Mgat5 Alpha-1,6-mannosylglycoprotein 6-beta-N-acetylglucosaminyltransferase A, Mus musculus

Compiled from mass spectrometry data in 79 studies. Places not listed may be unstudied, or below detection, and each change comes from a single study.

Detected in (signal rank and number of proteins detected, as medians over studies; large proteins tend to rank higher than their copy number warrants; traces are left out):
- MIN6 cells	rank 340 of 8300 (1 study)
- N9 microglia	rank 600 of 6300 (1 study)
- cortical astrocytes	rank 1000 of 6500 (1 study)
- cerebrospinal fluid	rank 610 of 1800 (5 studies, 390 to 840)
- colon epithelium (Mus musculus with Citrobacter rodentium)	rank 1400 of 6300 (1 study)
- blood plasma	rank 870 of 1700 (2 studies, 720 to 1000)
- podocytes	rank 1800 of 5500 (2 studies, 670 to 3000)
- colon epithelial cells	rank 2300 of 6800 (3 studies, 1400 to 2300)
- glomeruli	rank 2800 of 9700 (1 study)
- kidney glomerulus	rank 2900 of 8800 (1 study)
- NSC-34 cells	rank 2500 of 6300 (1 study)
- B16-F10 cells	rank 2700 of 7400 (1 study)
- blood myeloid cells	rank 2500 of 6000 (1 study)
- cortical neurons	rank 3000 of 8600 (1 study)
- mini-oocytes	rank 2600 of 6000 (1 study)
- liver sinusoidal endothelial cells	rank 3000 of 6500 (1 study)
- leukemia stem cells	rank 3000 of 6100 (2 studies, 2500 to 3500)
- cortical cultures	rank 2600 of 4200 (1 study)
- astrocytes	rank 3400 of 6800 (2 studies, 3200 to 3500)
- glomerulus	rank 2600 of 4200 (1 study)
- retina	rank 3500 of 7300 (1 study)
- mast cells	rank 3400 of 6600 (1 study)
- γδT17 cells	rank 3300 of 6100 (1 study)
- proximal colon	rank 3300 of 5900 (1 study)
- bone marrow-derived macrophages	rank 3700 of 7000 (2 studies, 2800 to 4500)
- large intestine	rank 3800 of 7300 (1 study)
- Hepa 1-6 cells	rank 4000 of 7800 (1 study)
- cytotoxic T cells	rank 3700 of 6600 (1 study)
- AML cells	rank 3500 of 5600 (1 study)
- BV-2 cells	rank 4300 of 8100 (1 study)
- distal colon	rank 3700 of 6000 (1 study)
- bEnd.3 cells	rank 3700 of 5600 (1 study)
- cerebral cortex	rank 4600 of 8600 (1 study)
- splenic red pulp macrophages	rank 4000 of 6400 (1 study)
- pancreatic islets	rank 4600 of 8500 (2 studies, 4200 to 5100)
- intestinal epithelial cells	rank 4400 of 7300 (1 study)
- bone marrow	rank 4500 of 7600 (2 studies, 4300 to 4700)
- embryonic fibroblasts	rank 4900 of 8800 (1 study)
- Ba/F3 cells	rank 4000 of 5700 (1 study)
- IMG microglial cells	rank 4600 of 7300 (1 study)
- colon	rank 5200 of 9400 (2 studies, 4900 to 5600)
- hematopoietic progenitor cells	rank 4500 of 6600 (1 study)
- cortex	rank 4500 of 6700 (1 study)
- brain	rank 5200 of 8600 (2 studies, 4500 to 5900)
- forebrain	rank 4900 of 7600 (1 study)
- brain endothelial cells	rank 4900 of 7200 (1 study)
- hippocampus	rank 5200 of 7600 (2 studies, 4700 to 5800)
- spinal cord macrophages	rank 5500 of 8400 (1 study)
- primary neurons	rank 5900 of 9200 (1 study)

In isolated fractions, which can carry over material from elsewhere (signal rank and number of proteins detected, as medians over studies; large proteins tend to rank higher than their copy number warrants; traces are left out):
- primary neurons, secretome	rank 18 of 97 (1 study)
- 8661 pancreatic cancer cells, culture medium	rank 170 of 2600 (1 study)
- COPI vesicles	rank 150 of 560 (1 study)
- Melan-a cells, culture medium	rank 240 of 850 (1 study)
- Tm1 cells, culture medium	rank 280 of 940 (1 study)
- brain endothelial cells, culture medium	rank 410 of 2000 (1 study)
- pancreatic cancer cells, culture medium	rank 520 of 2800 (1 study)
- reprogrammed hepatocytes, culture medium	rank 480 of 1700 (1 study)
- astrocytes, culture medium	rank 750 of 3400 (1 study)
- cancer-associated fibroblasts, culture medium	rank 1000 of 3400 (1 study)
- bone marrow, membranes	rank 1900 of 8900 (1 study)

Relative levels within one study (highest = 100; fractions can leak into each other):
- podocytes 100
- fractions of 4T1 cells: motile vesicles 100, 2800 g pellet 71, small extracellular vesicles 24, blebbisomes 22, down to large extracellular vesicles 17

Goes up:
- adenine-induced chronic kidney disease vs control diet, both vehicle-treated, in blood serum of adult male C57BL/6JCrl mice: 1.6× (n=5)
- FOXK1 overexpression vs empty vector, both activated with CD3/CD28 for 24 h, in primary CD4+ T cells from mice transduced with a Foxk1 vector vs primary CD4+ T cells from mice transduced with an empty vector: 1.6× (n=4)
- FOXK1 overexpression vs empty vector, both activated with CD3/CD28 for 48 h, in primary CD4+ T cells from mice transduced with a Foxk1 vector vs primary CD4+ T cells from mice transduced with an empty vector: 1.6× (n=4)
- CD3/CD28 activation for 24 h vs non-stimulated, empty vector, in primary CD4+ T cells from mice transduced with an empty vector: 2.1× (n=4)
- CD3/CD28 activation for 48 h vs non-stimulated, empty vector, in primary CD4+ T cells from mice transduced with an empty vector: 3.1× (n=4)
- CD3/CD28 stimulation for 48 h vs not stimulated, Foxk1 knockout, in CD8+ T cells from wild-type mice: 1.9× (n=4)
- nephrin immunization vs PBS control, in isolated glomeruli from kidneys of mice: 1.5× (n=6)
- wild-type Citrobacter rodentium infection vs uninfected, in intestinal epithelial cells isolated from the colon of mice: 1.4× (n=2)
- hepatocyte Tsc1 knockout with RagA GTP vs wild type, in livers of adult female mice after 24 h fasting: 1.8× (n=4)
- hepatocyte-specific Atg7 knockout vs control, in cytoplasmic fraction of livers from 3-month-old C57BL/6 mice: 3.4×
- hepatocyte Atg7 knockout with p62 T352A vs control, in cytoplasmic fraction of livers from 3-month-old C57BL/6 mice: 3.4×
- 4F mini-oocytes (day 21) vs in vivo fully grown oocytes, in oocyte-like cells (mini-oocytes) induced in culture from mouse embryonic stem cells vs fully grown oocytes collected from ovaries of mice: 2.8× (n=3)
- 8F mini-oocytes (day 21) vs in vivo fully grown oocytes, in oocyte-like cells (mini-oocytes) induced in culture from mouse embryonic stem cells vs fully grown oocytes collected from ovaries of mice: 3.1× (n=3)
- early pachytene vs zygotene spermatocytes, in sorted male germ cells from mouse testis: 32× (n=3)
- hypoxia vs normoxia, wild type, in murine T cells: 2.2× (n=4)

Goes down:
- Myc knockout vs control, in splenic follicular B cells from mice, sorted and activated in culture with anti-IgM and IL-4 for 24 h: 2.7× (n=3)
- 4 weeks vs 1 week of age, in brain of C57BL/6J mice: 1.7× (n=9)
- LPS (100 ng/ml, 24 h) vs untrained, in macrophages differentiated in culture from mouse Hoxb8 progenitors with M-CSF: 1.8× (n=4)
- poly(I:C) (10 µg/ml, 24 h) vs untrained, in macrophages differentiated in culture from mouse Hoxb8 progenitors with M-CSF: 2.1× (n=4)
- Ndufs4 knockout vs non-targeting control, in allograft tumors of mouse melanoma cells grown in C57BL/6 mice: 1.8× (n=4)
- BB94 vs DMSO, in conditioned medium of cultured pancreatic cancer cells derived from KPCP mouse tumors: 1.5× (n=3)
- early diplotene vs late pachytene spermatocytes, in sorted male germ cells from mouse testis: 3.9× (n=3)

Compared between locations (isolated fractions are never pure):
- MoVes vs small EVs, in extracellular vesicles from mouse 4T1 breast cancer cells: 4.6× higher (n=3)
- MoVes vs large EVs, in extracellular vesicles from mouse 4T1 breast cancer cells: 4.8× higher (n=3)
- podocytes vs endothelial cells, in Mus musculus: quantified only in podocyte (n=5)

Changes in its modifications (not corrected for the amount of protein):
- T120 O-GalNAc glycosylation (Q8R4G6): Galnt3 knockout vs wild type, in submandibular gland of six-month-old female mice: 1.5× higher (n=2)
- T120 O-GalNAc glycosylation (Q8R4G6): Galnt3 knockout vs wild type, in submandibular gland of six-month-old male mice: 1.7× higher (n=2)